**LPU83_3955 (3-oxoacyl-[acyl-carrier-protein] reductase) in Rhizobium favelukesii [W6RZ87]**

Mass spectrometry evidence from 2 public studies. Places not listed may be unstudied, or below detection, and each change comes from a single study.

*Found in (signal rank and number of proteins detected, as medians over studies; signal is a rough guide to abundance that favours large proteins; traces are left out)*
- cultured cells — no. 410 of 3300 (1 study)

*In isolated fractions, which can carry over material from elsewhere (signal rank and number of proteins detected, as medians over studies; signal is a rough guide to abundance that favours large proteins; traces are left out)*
- cultured cells, membranes — no. 210 of 2800 (1 study)
- cultured cells, cytosol — no. 230 of 1800 (1 study)